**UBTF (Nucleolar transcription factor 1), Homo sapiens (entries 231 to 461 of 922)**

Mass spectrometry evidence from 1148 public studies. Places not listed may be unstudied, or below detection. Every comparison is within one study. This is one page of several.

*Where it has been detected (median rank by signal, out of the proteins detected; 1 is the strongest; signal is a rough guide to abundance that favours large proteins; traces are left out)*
  BeWo b30 cells [rank 850 of 4000 (1 study)]
  lentoid bodies [rank 1300 of 8700 (1 study)]
  Calu-3 cells (Homo sapiens with Severe acute respiratory syndrome coronavirus 2) [rank 1200 of 7400 (4 studies, 750 to 2500)]
  leukemic stem/progenitor cells [rank 1200 of 7800 (1 study)]
  COR-L24 cells [rank 1300 of 8500 (1 study)]
  cultured breast cell line [rank 1200 of 6900 (1 study)]
  OCI-AML3 cells [rank 910 of 4300 (3 studies, 770 to 1600)]
  ACH-3P cells [rank 700 of 2600 (1 study)]
  A431 cells [rank 1200 of 8000 (2 studies, 1200 to 1300)]
  Huh7 cells (Homo sapiens with Zika virus) [rank 590 of 1800 (1 study)]
  UPMD2 cells [rank 780 of 3200 (1 study)]
  GAMG cells [rank 1200 of 7000 (2 studies, 830 to 1500)]
  NIH:OVCAR-3 cells [rank 980 of 4900 (1 study)]
  OVSAHO cells [rank 980 of 5000 (1 study)]
  PEER cells [rank 810 of 3400 (1 study)]
  HUVEC-CS cells [rank 1100 of 5900 (1 study)]
  aortic smooth muscle cells [rank 1000 of 5300 (1 study)]
  QBI-293 cells [rank 1200 of 7000 (1 study)]
  Expi293F cells [rank 820 of 3400 (1 study)]
  HEL cells [rank 1000 of 5500 (1 study)]
  SU.86.86 cells [rank 1300 of 7900 (1 study)]
  Huh7 cells (Homo sapiens with Severe acute respiratory syndrome coronavirus 2) [rank 1100 of 5900 (2 studies, 750 to 1400)]
  MCF-7 cells [rank 900 of 4000 (33 studies, middle half 650 to 1100)]
  CD4+ CAR-T cells [rank 1000 of 5100 (1 study)]
  LOUCY cells [rank 860 of 3600 (1 study)]
  H9 embryonic stem cells [rank 960 of 4600 (1 study)]
  Burkitt lymphoma tumor [rank 1000 of 4900 (1 study)]
  cancer-associated fibroblasts [rank 1200 of 6700 (2 studies, 830 to 1500)]
  iPSC-derived microglia [rank 1200 of 6700 (2 studies, 1000 to 1400)]
  breast tumor [rank 980 of 4600 (5 studies, 840 to 3700)]
  HFFF-TERT fibroblasts [rank 1200 of 6900 (2 studies, 690 to 1700)]
  LNCaP cells [rank 1100 of 6000 (7 studies, 380 to 3700)]
  HAP1 cells [rank 1200 of 7000 (12 studies, middle half 810 to 1500)]
  cultured cancer cells [rank 1300 of 8300 (1 study)]
  BJ-5ta cells [rank 1200 of 6400 (1 study)]
  colorectal cancer organoids [rank 1200 of 6300 (2 studies, 710 to 1600)]
  KM12 cells [rank 1100 of 5500 (2 studies, 710 to 1500)]
  frontal lobe [rank 800 of 3000 (1 study)]
  HFFF-TERT fibroblasts (Homo sapiens with human cytomegalovirus) [rank 1100 of 5800 (1 study)]
  foreskin fibroblasts [rank 1100 of 5100 (2 studies, 450 to 1700)]
  HPNE cells [rank 1000 of 4900 (1 study)]
  umbilical cord blood [rank 690 of 2200 (1 study)]
  EA.hy926 cells [rank 1300 of 7900 (2 studies, 860 to 1800)]
  SK-N-SH cells (Homo sapiens with Japanese encephalitis virus) [rank 840 of 3200 (1 study)]
  KARPAS-45 cells [rank 860 of 3400 (1 study)]
  THP-1 cells (Homo sapiens with Semliki Forest virus) [rank 1000 of 4900 (1 study)]
  Huh7 cells [rank 1300 of 7200 (11 studies, middle half 980 to 1500)]
  WM239A cells [rank 1300 of 7200 (1 study)]
  RKO cells [rank 1100 of 5200 (9 studies, middle half 730 to 1300)]
  colon organoids [rank 1300 of 7500 (1 study)]
  H441 cells [rank 1300 of 7600 (3 studies, 1000 to 1300)]
  ARPE-19 cells [rank 1200 of 6600 (2 studies, 460 to 2000)]
  MRC-5 cells [rank 1000 of 4700 (2 studies, 840 to 1200)]
  Kasumi-1 cells [rank 1000 of 4500 (3 studies, 950 to 2800)]
  iPSC-derived cardiomyocytes [rank 1200 of 6000 (7 studies, 730 to 2600)]
  low-grade serous ovarian carcinoma cell lines [rank 1100 of 5500 (1 study)]
  Caco-2 cells (Homo sapiens with Severe acute respiratory syndrome coronavirus 2) [rank 1100 of 5100 (4 studies, 940 to 1600)]
  HEK293T cells [rank 1100 of 5500 (42 studies, middle half 710 to 1400)]
  OV81.2 cells [rank 1300 of 7200 (1 study)]
  iPSC-derived myoblasts [rank 1200 of 5700 (1 study)]
  SK-N-SH cells (Homo sapiens with West Nile virus) [rank 880 of 3200 (1 study)]
  HSMM-C3 cells [rank 990 of 4100 (1 study)]
  iPSC-derived cardiomyocyte differentiation culture [rank 1000 of 4400 (1 study)]
  MRC-5 cells (Homo sapiens with Simian adenovirus Y25 with Severe acute respiratory syndrome coronavirus 2) [rank 1200 of 5900 (1 study)]
  A549 cells (Homo sapiens with Influenza A virus) [rank 1300 of 7100 (4 studies, 520 to 2200)]
  SK-MEL-2 cells [rank 1300 of 6600 (1 study)]
  OCI-AML2 cells [rank 1100 of 5200 (2 studies, 990 to 1300)]
  induced neurons [rank 1200 of 5900 (5 studies, 93 to 1500)]
  imBMEP-A cells [rank 930 of 3500 (1 study)]
  ovarian tumor [rank 1300 of 7300 (3 studies, 1200 to 5400)]
  HSC-6 cells [rank 890 of 3200 (1 study)]
  1411H cells [rank 720 of 2100 (1 study)]
  DU145 cells [rank 1200 of 6200 (2 studies, 1100 to 1400)]
  UT-7 cells [rank 1200 of 5900 (1 study)]
  A549 cells (Homo sapiens with Severe acute respiratory syndrome coronavirus 2) [rank 1000 of 4100 (4 studies, 820 to 1100)]
  NCI-H1650 cells [rank 930 of 3300 (1 study)]
  pelvis [rank 1200 of 5400 (1 study)]
  SW48 cells [rank 930 of 3400 (1 study)]
  dermal microvascular endothelial cells [rank 1300 of 6700 (2 studies, 700 to 1900)]
  SW480 cells [rank 1300 of 6700 (8 studies, middle half 1000 to 1900)]
  HaCaT cells [rank 1200 of 5800 (5 studies, 450 to 1700)]
  MDA-MB-468 cells [rank 1300 of 6200 (4 studies, 900 to 1500)]
  K562 cells [rank 1300 of 6000 (22 studies, middle half 910 to 1700)]
  OVCAR-3 cells [rank 1400 of 7300 (3 studies, 740 to 1500)]
  LS1034 cells [rank 1500 of 7900 (1 study)]
  HT-1080 cells [rank 1200 of 5000 (5 studies, 350 to 2000)]
  LPS141 cells [rank 1300 of 6600 (1 study)]
  Flp-In 293 cells [rank 1400 of 7700 (1 study)]
  SKM-1 cells [rank 1300 of 6000 (1 study)]
  iPS cells [rank 1000 of 3800 (4 studies, 830 to 1300)]
  A375 cells [rank 1300 of 5800 (13 studies, middle half 950 to 1500)]
  MIA PaCa-2 cells [rank 1200 of 5600 (10 studies, middle half 1100 to 1500)]
  A549 cells (Homo sapiens with Influenza B virus) [rank 1200 of 5300 (1 study)]
  breast [rank 1300 of 5900 (3 studies, 680 to 2600)]
  WaGa cells (Homo sapiens with Merkel cell polyomavirus) [rank 1100 of 4200 (1 study)]
  THP-1 cells [rank 1100 of 4600 (18 studies, middle half 740 to 1200)]
  Huh7 cells (Homo sapiens with Poliovirus) [rank 710 of 1800 (1 study)]
  NT2-D1 cells [rank 1200 of 4800 (1 study)]
  HFFF-TERT fibroblasts (Homo sapiens with Vaccinia virus) [rank 1400 of 6900 (2 studies, 800 to 2000)]
  intermediate monocytes [rank 1100 of 4100 (1 study)]
  fibroblasts [rank 1300 of 5700 (6 studies, 640 to 2500)]
  QH cells [rank 1000 of 3500 (1 study)]
  SW1990 cells [rank 1400 of 7000 (1 study)]
  A2780 cells [rank 1500 of 7300 (3 studies, 960 to 1500)]
  143B cells [rank 1100 of 4500 (1 study)]
  VL-17A cells [rank 1300 of 6100 (1 study)]
  telencephalic organoids [rank 1300 of 5900 (1 study)]
  valve interstitial cells [rank 1500 of 7600 (1 study)]
  RPTEC/TERT1 cells [rank 1100 of 4000 (1 study)]
  SeAx cells [rank 1000 of 3500 (1 study)]
  KURAMOCHI cells [rank 1200 of 5100 (1 study)]
  U-87 MG cells [rank 1500 of 7400 (3 studies, 1400 to 1500)]
  PC-3 cells [rank 1300 of 6000 (8 studies, middle half 1200 to 1600)]
  SK-MEL-147 cells [rank 1600 of 8000 (1 study)]
  U2OS cells [rank 1300 of 5200 (18 studies, middle half 840 to 1700)]
  neural stem cells [rank 1600 of 8400 (2 studies, 970 to 2200)]
  MOLM-13 cells [rank 1200 of 4800 (4 studies, 980 to 1500)]
  JHOC-5 cells [rank 1500 of 6900 (2 studies, 1300 to 1600)]
  hematopoietic stem cells [rank 1000 of 3500 (1 study)]
  MV4-11 cells [rank 1400 of 6300 (6 studies, 1000 to 2200)]
  breast cell lines [rank 870 of 2300 (1 study)]
  RD cells [rank 1600 of 7700 (2 studies, 1400 to 1800)]
  epidermal keratinocytes [rank 1000 of 3400 (2 studies, 900 to 1200)]
  NCI-H660 cells [rank 1800 of 9500 (1 study)]
  T24 cells [rank 990 of 3000 (3 studies, 800 to 1500)]
  SNU-387 cells [rank 1500 of 6300 (2 studies, 1200 to 1700)]
  testis [rank 1400 of 5700 (1 study)]
  ovarian carcinoma [rank 1200 of 4400 (1 study)]
  Panc-1 cells [rank 1400 of 6200 (6 studies, 860 to 2100)]
  astrocytes [rank 1200 of 4000 (3 studies, 940 to 1900)]
  VCaP cells [rank 1500 of 6300 (2 studies, 850 to 2100)]
  SW480 and SW620 cells [rank 1100 of 3700 (1 study)]
  fibroblasts (Homo sapiens with human cytomegalovirus) [rank 1500 of 6600 (1 study)]
  BxPC-3 cells [rank 1100 of 3400 (2 studies)]
  prostate cancer organoids [rank 1500 of 7100 (1 study)]
  lung microvascular endothelial cells [rank 1200 of 4600 (1 study)]
  BE(2)-C cells [rank 1400 of 5400 (2 studies, 1300 to 1400)]
  OECM-1 cells [rank 1500 of 6700 (1 study)]
  tonsil [rank 1100 of 3600 (2 studies, 940 to 1300)]
  WM-266-4 cells [rank 920 of 2500 (1 study)]
  urothelial tumor cells [rank 1100 of 3700 (1 study)]
  H1975 cells [rank 1000 of 3000 (1 study)]
  MEG-01 cells [rank 1600 of 7300 (2 studies, 1100 to 2200)]
  BLM cells [rank 1700 of 7700 (1 study)]
  HGEK-16 gingival keratinocytes (Homo sapiens with Aggregatibacter aphrophilus with Aggregatibacter actinomycetemcomitans) [rank 1100 of 3300 (1 study)]
  HEK293T cells (Homo sapiens with Human immunodeficiency virus 2) [rank 570 of 890 (1 study)]
  NT2 cells [rank 1500 of 6100 (2 studies, 1400 to 1600)]
  H460 cells [rank 1300 of 4800 (2 studies, 920 to 1700)]
  epidermis [rank 960 of 2400 (2 studies, 820 to 1100)]
  OMM2.5 cells [rank 1100 of 3400 (1 study)]
  MelJuSo cells [rank 1400 of 5000 (2 studies, 850 to 1900)]
  neural stem cell spheroids [rank 1000 of 2600 (1 study)]
  PSN1 cells [rank 1800 of 8900 (1 study)]
  A375R cells [rank 1500 of 5600 (1 study)]
  H4 cells [rank 1400 of 5100 (1 study)]
  HepG2 cells [rank 1500 of 5800 (21 studies, middle half 1100 to 2100)]
  dentate gyrus [rank 1400 of 4900 (1 study)]
  CuFi-5 cells [rank 1200 of 3700 (1 study)]
  HPAC cells [rank 1300 of 4300 (2 studies, 1100 to 1500)]
  UM-UC-3 cells [rank 1300 of 4100 (2 studies)]
  iPSC-derived neurons [rank 1600 of 6800 (6 studies, 840 to 3500)]
  HK-2 cells [rank 1300 of 4600 (2 studies, 1200 to 1500)]
  retinal pigment epithelium [rank 1700 of 7100 (1 study)]
  EBC-1 cells [rank 1400 of 5000 (2 studies, 1300 to 1500)]
  brain microvascular endothelial cells [rank 1400 of 4900 (5 studies, 1300 to 1900)]
  stem cell-derived islets [rank 1400 of 4700 (1 study)]
  RH36 cells [rank 1300 of 4300 (1 study)]
  U251 cells [rank 1500 of 5400 (3 studies, 1100 to 2400)]
  NCI-H23 cells [rank 1500 of 5400 (2 studies, 1200 to 1800)]
  pelvis bone marrow [rank 1500 of 5500 (1 study)]
  liver metastasis [rank 1700 of 7000 (1 study)]
  bone marrow stromal stem cells [rank 1200 of 3700 (1 study)]
  A549-ACE2 cells (Homo sapiens with Severe acute respiratory syndrome-related coronavirus) [rank 1500 of 5700 (1 study)]
  umbilical vein endothelial cells [rank 1600 of 5900 (3 studies, 1000 to 4400)]
  SW1463 cells [rank 1900 of 8600 (1 study)]
  exocrine pancreas [rank 1600 of 5800 (2 studies, 1400 to 1700)]
  oral squamous cell carcinoma [rank 1400 of 4600 (1 study)]
  NLF cells [rank 1200 of 3600 (1 study)]
  ES-2 cells [rank 1400 of 4800 (1 study)]
  SCC-25 cells [rank 1200 of 3300 (1 study)]
  NBL-S cells [rank 1300 of 3900 (1 study)]
  SK-N-BE(2)-C cells [rank 1400 of 4700 (1 study)]
  UPMM3 cells [rank 1200 of 3200 (1 study)]
  thyroid gland [rank 1300 of 4100 (2 studies, 1300 to 1400)]
  AC16 cells [rank 1700 of 6500 (2 studies, 1500 to 1800)]
  transplanted colon organoids [rank 1400 of 4700 (1 study)]
  2102Ep cells [rank 1200 of 3200 (1 study)]
  NCI-H292 cells [rank 1600 of 6000 (1 study)]
  diffuse intrinsic pontine glioma cells [rank 1100 of 2600 (1 study)]
  NCI-H1975 cells [rank 1600 of 5500 (2 studies, 1400 to 1700)]
  iPSC-derived retinal pigment epithelium [rank 1800 of 7600 (1 study)]
  BT-474 cells [rank 1600 of 5800 (4 studies, 760 to 3200)]
  dermal fibroblasts [rank 1600 of 5700 (8 studies, middle half 1200 to 2200)]
  HGEK-16 gingival keratinocytes [rank 1200 of 3100 (1 study)]
  iPSC-derived astrocytes [rank 1700 of 6800 (4 studies, 1300 to 2200)]
  HepAD38 cells [rank 1400 of 4400 (1 study)]
  Caki-1 cells [rank 1200 of 3400 (1 study)]
  DLD-1 cells [rank 1300 of 3800 (9 studies, middle half 1100 to 1400)]
  SUP-T1 cells [rank 1100 of 2700 (2 studies, 940 to 1300)]
  SQ20B cells [rank 1200 of 3200 (1 study)]
  pancreas [rank 1600 of 5400 (4 studies, 760 to 2800)]
  RPE1 cells [rank 1400 of 4600 (3 studies, 1300 to 1500)]
  MCF10A cells [rank 1600 of 5600 (9 studies, middle half 1300 to 1800)]
  SW620 cells [rank 1800 of 6700 (4 studies, 600 to 2600)]
  CaOV3 cells [rank 1500 of 5000 (1 study)]
  MDA-MB-231 cells [rank 1500 of 4700 (33 studies, middle half 980 to 1800)]
  iPSC-derived midbrain progenitor cells [rank 1800 of 6700 (1 study)]
  T47D cells [rank 1400 of 4300 (8 studies, middle half 1000 to 1700)]
  Caco-2 cells [rank 1600 of 5200 (5 studies, 1000 to 2900)]
  tumor pericytes [rank 1600 of 5600 (1 study)]
  kidney cortex [rank 1700 of 6200 (1 study)]
  vertebra bone marrow [rank 1600 of 5400 (1 study)]
  meibomian gland carcinoma cells [rank 1300 of 3800 (1 study)]
  HEK293 Flp-In cells [rank 2000 of 8400 (1 study)]
  H1792 cells [rank 1200 of 2900 (1 study)]
  bronchoalveolar lavage fluid [rank 1500 of 4600 (1 study)]
  KM12SM cells [rank 1800 of 6700 (1 study)]
  colorectal adenoma [rank 1600 of 5200 (2 studies, 1500 to 1700)]
  prefrontal cortex [rank 2100 of 8500 (1 study)]
  Huh7 cells (Homo sapiens with Dengue virus) [rank 950 of 1800 (1 study)]
  OE33 cells [rank 1500 of 4600 (2 studies, 1200 to 1800)]
  brain endothelial cells [rank 2100 of 8500 (1 study)]
  HGEK-16 gingival keratinocytes (Homo sapiens with Aggregatibacter actinomycetemcomitans) [rank 1300 of 3300 (1 study)]
  meningioma [rank 730 of 1100 (1 study)]
  HFF-1 cells (Homo sapiens with Human betaherpesvirus 5) [rank 1600 of 5100 (1 study)]
  aortic endothelial cells [rank 2100 of 8600 (1 study)]
  DKFZ-BT40 cells [rank 1700 of 5600 (1 study)]
  OCI cells [rank 1200 of 2900 (1 study)]
  intrahepatic cholangiocarcinoma cell lines [rank 1200 of 2700 (1 study)]
  glioblastoma cells [rank 1800 of 6400 (5 studies, 380 to 3600)]
  A431/CCKBR cells [rank 1400 of 3500 (1 study)]